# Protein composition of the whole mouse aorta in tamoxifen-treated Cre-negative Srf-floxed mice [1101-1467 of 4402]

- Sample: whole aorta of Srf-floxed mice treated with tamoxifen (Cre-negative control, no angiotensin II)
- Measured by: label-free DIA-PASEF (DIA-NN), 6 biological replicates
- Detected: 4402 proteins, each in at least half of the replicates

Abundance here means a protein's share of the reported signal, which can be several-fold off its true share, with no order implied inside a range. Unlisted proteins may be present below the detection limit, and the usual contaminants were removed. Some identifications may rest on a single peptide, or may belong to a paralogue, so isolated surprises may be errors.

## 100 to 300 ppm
gene	protein
Abcc9	ATP-binding cassette sub-family C member 9
Abhd16a	Phosphatidylserine lipase ABHD16A
Abi1	Abl interactor 1
Acad9	Complex I assembly factor ACAD9, mitochondrial
Add1	Alpha-adducin
Agfg1	Arf-GAP domain and FG repeat-containing protein 1
Ahsa1	Activator of 90 kDa heat shock protein ATPase homolog 1
Akap12	A-kinase anchor protein 12
Akr1c14	3-alpha-hydroxysteroid dehydrogenase type 1
Ap1b1	AP-1 complex subunit beta-1
Ap1m1	AP-1 complex subunit mu-1
Ap2a2	AP-2 complex subunit alpha-2
Ap3m1	AP-3 complex subunit mu-1
Apoc1	Apolipoprotein C-I
Arcn1	Coatomer subunit delta
Aspm	Abnormal spindle-like microcephaly-associated protein homolog
Asrgl1	Isoaspartyl peptidase/L-asparaginase
Atp6v1b2	V-type proton ATPase subunit B, brain isoform
Auh	Methylglutaconyl-CoA hydratase, mitochondrial
Bcap31	B-cell receptor-associated protein 31
Bicd1	Protein bicaudal D homolog 1
Btbd18	BTB/POZ domain-containing protein 18
C1qbp	Complement component 1 Q subcomponent-binding protein, mitochondrial
C1qtnf12	Adipolin
C4bpa	C4b-binding protein
Ca2	Carbonic anhydrase 2
Camk1	Calcium/calmodulin-dependent protein kinase type 1
Caprin1	Caprin-1
Carhsp1	Calcium-regulated heat stable protein 1
Cct3	T-complex protein 1 subunit gamma
Cdv3	Protein CDV3
Cfhr4	Complement factor H-related 4
Clip1	CAP-Gly domain-containing linker protein 1
Cog7	Conserved oligomeric Golgi complex subunit 7
Cope	Coatomer subunit epsilon
Copg1	Coatomer subunit gamma-1
Dbn1	Drebrin
Dcps	m7GpppX diphosphatase
Dctn3	Dynactin subunit 3
Dek	Protein DEK
Dpysl4	Dihydropyrimidinase-related protein 4
Dync1li1	Cytoplasmic dynein 1 light intermediate chain 1
Dynlrb1	Dynein light chain roadblock-type 1
Dysf	Dysferlin
Eif2s1	Eukaryotic translation initiation factor 2 subunit 1
Eif3b	Eukaryotic translation initiation factor 3 subunit B
Eif3g	Eukaryotic translation initiation factor 3 subunit G
Eif3l	Eukaryotic translation initiation factor 3 subunit L
Eif6	Eukaryotic translation initiation factor 6
Enpp1	Ectonucleotide pyrophosphatase/phosphodiesterase family member 1
Fabp5	Fatty acid-binding protein 5
FAM120A	Constitutive coactivator of PPAR-gamma-like protein 1
Farsb	Phenylalanine--tRNA ligase beta subunit
Fbl	rRNA 2'-O-methyltransferase fibrillarin
Fhl2	Four and a half LIM domains protein 2
Flii	Protein flightless-1 homolog
Fubp3	Isoform of Q3TIX6, Far upstream element (FUSE)-binding protein 3
G3bp1	Ras GTPase-activating protein-binding protein 1
Gk	Glycerol kinase
Glod4	Glyoxalase domain-containing protein 4
Gm14151	Predicted gene 14147
Golga5	Golgin subfamily A member 5
Got1	Aspartate aminotransferase, cytoplasmic
Grb2	Growth factor receptor-bound protein 2
Gsr	Glutathione reductase, mitochondrial
Gstt3	Glutathione S-transferase theta-3
Gucy1a1	Guanylate cyclase soluble subunit alpha-1
H6pd	GDH/6PGL endoplasmic bifunctional protein
Hnrnpdl	Heterogeneous nuclear ribonucleoprotein D-like
Hnrnpf	Heterogeneous nuclear ribonucleoprotein F
Hnrnpul1	Heterogeneous nuclear ribonucleoprotein U-like protein 1
Iars1	Isoleucine--tRNA ligase, cytoplasmic
Ighv1-62-3/Ighv1-72	Ig heavy chain V region 1-62-3
Igkv1-110	Immunoglobulin kappa variable 1-99
Ikbip	Inhibitor of nuclear factor kappa-B kinase-interacting protein
Ilf2	Interleukin enhancer-binding factor 2
Itga7	Integrin alpha-7
Kars1	Lysine--tRNA ligase
Kiaa1671	Uncharacterized protein KIAA1671
Lamp1	Lysosome-associated membrane glycoprotein 1
Lemd2	LEM domain-containing protein 2
Lgalsl	Galectin-related protein
Lman1	Protein ERGIC-53
Luc7l2	Putative RNA-binding protein Luc7-like 2
Mamdc2	MAM domain-containing protein 2
Manf	Mesencephalic astrocyte-derived neurotrophic factor
Map3k20	Mitogen-activated protein kinase kinase kinase 20
Matr3	Matrin-3
Mfsd10	Major facilitator superfamily domain-containing protein 10
Mgp	Matrix Gla protein
Micos13	MICOS complex subunit MIC13
Micu1	Calcium uptake protein 1, mitochondrial
Mrc1	Macrophage mannose receptor 1
Nars1	Asparagine--tRNA ligase, cytoplasmic
Ncor2	Nuclear receptor corepressor 2
Ndufa10	NADH dehydrogenase [ubiquinone] 1 alpha subcomplex subunit 10, mitochondrial
Ndufb3	NADH dehydrogenase [ubiquinone] 1 beta subcomplex subunit 3
Ndufb6	NADH dehydrogenase [ubiquinone] 1 beta subcomplex subunit 6
Ndufc2	NADH dehydrogenase [ubiquinone] 1 subunit C2
Ndufs3	NADH dehydrogenase [ubiquinone] iron-sulfur protein 3, mitochondrial
Ndufv1	NADH dehydrogenase [ubiquinone] flavoprotein 1, mitochondrial
Nebl	LIM zinc-binding domain-containing Nebulette
Nedd4l	E3 ubiquitin-protein ligase NEDD4-like
Nes	Nestin
Nipsnap2	Protein NipSnap homolog 2
Nme3	Nucleoside diphosphate kinase 3
Npr1	Atrial natriuretic peptide receptor 1
Nrm	Nurim
Nsfl1c	NSFL1 cofactor p47
Nt5c2	Cytosolic purine 5'-nucleotidase
Nucb2	Nucleobindin-2
Nudc	Nuclear migration protein nudC
Nudt4	Diphosphoinositol polyphosphate phosphohydrolase 2
Opa1	Dynamin-like GTPase OPA1, mitochondrial
Pcbp2	Poly(rC)-binding protein 2
Pck2	Phosphoenolpyruvate carboxykinase [GTP], mitochondrial
Pgp	Glycerol-3-phosphate phosphatase
Phpt1	14 kDa phosphohistidine phosphatase
Pin4	Peptidyl-prolyl cis-trans isomerase NIMA-interacting 4
Plod3	Multifunctional procollagen lysine hydroxylase and glycosyltransferase LH3
Plscr3	Phospholipid scramblase 3
Ppme1	Protein phosphatase methylesterase 1
Ppp6c	Serine/threonine-protein phosphatase 6 catalytic subunit
Psmc4	26S proteasome regulatory subunit 6B
Psmc5	26S proteasome regulatory subunit 8
Psmd2	26S proteasome non-ATPase regulatory subunit 2
Q8C3W1	Uncharacterized protein C1orf198 homolog
Rab21	Ras-related protein Rab-21
Rnpep	Aminopeptidase B
Rpl13a	Large ribosomal subunit protein uL13
Rpl18	Large ribosomal subunit protein eL18
Rpl23a	Large ribosomal subunit protein uL23
Rpl31	Large ribosomal subunit protein eL31
Rps11	Small ribosomal subunit protein uS17
Sccpdh	Saccharopine dehydrogenase-like oxidoreductase
Sec1/Fut2	Galactoside 2-alpha-L-fucosyltransferase Sec1
Sec23a	Protein transport protein Sec23A
Sec61a1	Protein transport protein Sec61 subunit alpha isoform 1
Septin11	Septin-11
Set	Protein SET
Sfxn1	Sideroflexin-1
Sgca	Alpha-sarcoglycan
Slc44a2	Choline transporter-like protein 2
Smpdl3b	Acid sphingomyelinase-like phosphodiesterase 3b
Snrpa	U1 small nuclear ribonucleoprotein A
Snta1	Alpha-1-syntrophin
Sorbs3	Vinexin
Sord	Sorbitol dehydrogenase
Sparcl1	SPARC-like protein 1
Spta1	Spectrin alpha chain, erythrocytic 1
Stam	Signal transducing adapter molecule 1
Strap	Serine-threonine kinase receptor-associated protein
Stx7	Syntaxin-7
Stxbp1	Syntaxin-binding protein 1
Sucla2	Succinate--CoA ligase [ADP-forming] subunit beta, mitochondrial
Suclg2	Succinate--CoA ligase [GDP-forming] subunit beta, mitochondrial
Sulf1	Extracellular sulfatase Sulf-1
Sumo1	Small ubiquitin-related modifier 1
Tecr	Very-long-chain enoyl-CoA reductase
Timp3	Metalloproteinase inhibitor 3
Tiprl	TIP41-like protein
Tm9sf3	Transmembrane 9 superfamily member 3
Tmem231	Transmembrane protein 231
Tmod3	Tropomodulin-3
Tnc	Tenascin
Tpp2	Tripeptidyl-peptidase 2
Trappc12	Trafficking protein particle complex subunit 12
Trim28	Transcription intermediary factor 1-beta
Trnt1	CCA tRNA nucleotidyltransferase 1, mitochondrial
Tst	Thiosulfate sulfurtransferase
Twf1	Twinfilin-1
Txndc17	Thioredoxin domain-containing protein 17
Uba2	SUMO-activating enzyme subunit 2
Ube2m	NEDD8-conjugating enzyme Ubc12
Uhmk1	Serine/threonine-protein kinase Kist
Usp35	Ubiquitin-specific peptidase 35
Vkorc1	Vitamin K epoxide reductase complex subunit 1
Vwa5a	von Willebrand factor A domain-containing protein 5A
Yars1	Tyrosine--tRNA ligase, cytoplasmic

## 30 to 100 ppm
gene	protein name
Abce1	ATP-binding cassette sub-family E member 1
Abcf1	ATP-binding cassette sub-family F member 1
Abr	Active breakpoint cluster region-related protein
Acot2	Acyl-coenzyme A thioesterase 2, mitochondrial
Actr1a	Alpha-centractin
Adsl	Adenylosuccinate lyase
Afg3l2	Mitochondrial inner membrane m-AAA protease component AFG3L2
Akr1b8	Aldose reductase-related protein 2
Akr7a2	Aflatoxin B1 aldehyde reductase member 2
Alox12	Polyunsaturated fatty acid lipoxygenase ALOX12
Ano6	Anoctamin-6
Apeh	Acylamino-acid-releasing enzyme
Api5	Apoptosis inhibitor 5
Arih1	E3 ubiquitin-protein ligase ARIH1
Arpin	Arpin
Arpp19	cAMP-regulated phosphoprotein 19
Asb6	Ankyrin repeat and SOCS box protein 6
Atad3a	ATPase family AAA domain-containing protein 3A
Atp1a2	Sodium/potassium-transporting ATPase subunit alpha-2
Atp5f1e	ATP synthase F(1) complex subunit epsilon, mitochondrial
Atp5me	ATP synthase F(0) complex subunit e, mitochondrial
Axl	Tyrosine-protein kinase receptor UFO
Bckdha	2-oxoisovalerate dehydrogenase subunit alpha, mitochondrial
Bpnt1	3'(2'),5'-bisphosphate nucleotidase 1
Cab39	Calcium-binding protein 39
Ccdc22	Coiled-coil domain-containing protein 22
Cd34	Hematopoietic progenitor cell antigen CD34
Cd36	Platelet glycoprotein 4
Celf2	CUGBP Elav-like family member 2
Clec3b	Tetranectin
Clint1	Clathrin interactor 1
Col3a1	Collagen alpha-1(III) chain
Commd3	COMM domain-containing protein 3
Cops2	COP9 signalosome complex subunit 2
Cops4	COP9 signalosome complex subunit 4
Cops6	COP9 signalosome complex subunit 6
Cops8	COP9 signalosome complex subunit 8
Cp	Ceruloplasmin
Crat	Carnitine O-acetyltransferase
Crkl	Crk-like protein
Cst3	Cystatin-C
Ctsa	Lysosomal protective protein
Cul2	Cullin-2
Cyb5r1	NADH-cytochrome b5 reductase 1
Dapk3	Death-associated protein kinase 3
Ddx1	ATP-dependent RNA helicase DDX1
Ddx6	Probable ATP-dependent RNA helicase DDX6
Dhx15	ATP-dependent RNA helicase DHX15
Dlg1	Disks large homolog 1
Dsp	Desmoplakin
Efhd1	EF-hand domain-containing protein D1
Eif3c	Eukaryotic translation initiation factor 3 subunit C
Eif4a3	Eukaryotic initiation factor 4A-III
Eif4g1	Eukaryotic translation initiation factor 4 gamma 1
Elavl1	ELAV-like protein 1
Eps15l1	Epidermal growth factor receptor substrate 15-like 1
Exoc1	Exocyst complex component 1
Exoc4	Exocyst complex component 4
Fah	Fumarylacetoacetase
Fgf1	Fibroblast growth factor 1
Fhl3	Four and a half LIM domains protein 3
Fmr1	Fragile X messenger ribonucleoprotein 1
Fn3krp	Ketosamine-3-kinase
Fnta	Protein farnesyltransferase/geranylgeranyltransferase type-1 subunit alpha
Galk1	Galactokinase
Gamt	Guanidinoacetate N-methyltransferase
Gbp7	Guanylate-binding protein 7
Gna13	Guanine nucleotide-binding protein subunit alpha-13
Gnai3	Guanine nucleotide-binding protein G(i) subunit alpha-3
Gpd2	Glycerol-3-phosphate dehydrogenase, mitochondrial
Gstk1	Glutathione S-transferase kappa 1
Gyg1	Glycogenin-1
H1-0	Histone H1.0
H2-D1	H-2 class I histocompatibility antigen, D-B alpha chain
Hnrnpll	Heterogeneous nuclear ribonucleoprotein L-like
Hrg	Histidine-rich glycoprotein
Hsd17b11	Estradiol 17-beta-dehydrogenase 11
Hspa12b	Heat shock 70 kDa protein 12B
Inf2	Inverted formin-2
Islr	Immunoglobulin superfamily containing leucine-rich repeat protein
Ist1	IST1 homolog
Kctd12	BTB/POZ domain-containing protein KCTD12
Kgd4	Alpha-ketoglutarate dehydrogenase component 4
Lactb2	Endoribonuclease LACTB2
Letm1	Mitochondrial proton/calcium exchanger protein
Lima1	LIM domain and actin-binding protein 1
Lrpap1	Alpha-2-macroglobulin receptor-associated protein
Lsm3	U6 snRNA-associated Sm-like protein LSm3
Mat2a	S-adenosylmethionine synthase isoform type-2
Mecp2	Methyl-CpG-binding protein 2
Mgst1	Microsomal glutathione S-transferase 1
Micall2	MICAL-like protein 2
Mogs	Mannosyl-oligosaccharide glucosidase
Msra	Mitochondrial peptide methionine sulfoxide reductase
Myadm	Myeloid-associated differentiation marker
Myh14	Myosin-14
Myl4	Myosin light chain 4
Naxe	NAD(P)H-hydrate epimerase
Ncald	Neurocalcin-delta
Nckap1	Nck-associated protein 1
Ndufb2	NADH dehydrogenase [ubiquinone] 1 beta subcomplex subunit 2, mitochondrial
Nexn	Nexilin
Ngef	Ephexin-1
Nipsnap1	Protein NipSnap homolog 1
Nt5c3b	7-methylguanosine phosphate-specific 5'-nucleotidase
Nudt21	Cleavage and polyadenylation specificity factor subunit 5
Numa1	Nuclear mitotic apparatus protein 1
Nup93	Nuclear pore complex protein Nup93
Ociad1	OCIA domain-containing protein 1
Oplah	5-oxoprolinase
Ostf1	Osteoclast-stimulating factor 1
P4ha1	Prolyl 4-hydroxylase subunit alpha-1
Pacs1	Phosphofurin acidic cluster sorting protein 1
Paics	Bifunctional phosphoribosylaminoimidazole carboxylase/phosphoribosylaminoimidazole succinocarboxamide synthetase
Papln	Papilin
Parp1	Poly [ADP-ribose] polymerase 1
Pbxip1	Pre-B-cell leukemia transcription factor-interacting protein 1
Pcbd2	Pterin-4-alpha-carbinolamine dehydratase 2
Pdgfrb	Platelet-derived growth factor receptor beta
Pef1	Peflin
Pfas	Phosphoribosylformylglycinamidine synthase
Pfdn2	Prefoldin subunit 2
Pgm3	Phosphoacetylglucosamine mutase
Pgrmc1	Membrane-associated progesterone receptor component 1
Plekho2	Pleckstrin homology domain-containing family O member 2
Plgrkt	Plasminogen receptor (KT)
Pnp	Purine nucleoside phosphorylase
Pnpo	Pyridoxine-5'-phosphate oxidase
Podn	Podocan
Poglut1	Protein O-glucosyltransferase 1
Ppp1r12c	Protein phosphatase 1 regulatory subunit 12C
Ppp1r7	Protein phosphatase 1 regulatory subunit 7
Prkaa1	5'-AMP-activated protein kinase catalytic subunit alpha-1
Psma4	Proteasome subunit alpha type-4
Psmb6	Proteasome subunit beta type-6
Psmd1	26S proteasome non-ATPase regulatory subunit 1
Psmd13	26S proteasome non-ATPase regulatory subunit 13
Psmd14	26S proteasome non-ATPase regulatory subunit 14
Rab12	Ras-related protein Rab-12
Rcn2	Reticulocalbin-2
Rpl21	Large ribosomal subunit protein eL21
Rpl34	Large ribosomal subunit protein eL34
Rpl36	Large ribosomal subunit protein eL36
Rps5	Small ribosomal subunit protein uS7
Rps6ka3	Ribosomal protein S6 kinase alpha-3
Rraga	Ras-related GTP-binding protein A
Ruvbl1	RuvB-like 1
S100a6	Protein S100-A6
Samhd1	Deoxynucleoside triphosphate triphosphohydrolase SAMHD1
Sarnp	SAP domain-containing ribonucleoprotein
Scarb2	Lysosome membrane protein 2
Scpep1	Retinoid-inducible serine carboxypeptidase
Sec22b	Vesicle-trafficking protein SEC22b
Serpina1b	Alpha-1-antitrypsin 1-2
Sestd1	SEC14 domain and spectrin repeat-containing protein 1
Sh3pxd2b	SH3 and PX domain-containing protein 2B
Shmt2	Serine hydroxymethyltransferase, mitochondrial
Slc25a20	Mitochondrial carnitine/acylcarnitine carrier protein
Slc27a4	Long-chain fatty acid transport protein 4
Snx3	Sorting nexin-3
Sorl1	Sortilin-related receptor
Srm	Spermidine synthase
Ssty1	Y-linked testis-specific protein 1
Stbd1	Starch-binding domain-containing protein 1
Stk16	Serine/threonine-protein kinase 16
Syne1	Nesprin-1
Synj2bp	Synaptojanin-2-binding protein
Tardbp	TAR DNA-binding protein 43
Thbs3	Thrombospondin-3
Thop1	Thimet oligopeptidase
Timm44	Mitochondrial import inner membrane translocase subunit TIM44
Timm50	Mitochondrial import inner membrane translocase subunit TIM50
Tomm34	Mitochondrial import receptor subunit TOM34
Trappc3	Trafficking protein particle complex subunit 3
Tsc22d1	TSC22 domain family protein 1
Tut7	Terminal uridylyltransferase 7
U2surp	U2 snRNP-associated SURP motif-containing protein
Ubr4	E3 ubiquitin-protein ligase UBR4
Uso1	General vesicular transport factor p115
Vars1	Valine--tRNA ligase
Vasn	Vasorin
Vps26b	Vacuolar protein sorting-associated protein 26B
Vwa1	von Willebrand factor A domain-containing protein 1
Wasf2	Actin-binding protein WASF2
Wdr18	WD repeat-containing protein 18
Xirp1	Xin actin-binding repeat-containing protein 1
Xpo1	Exportin-1
Zmpste24	CAAX prenyl protease 1 homolog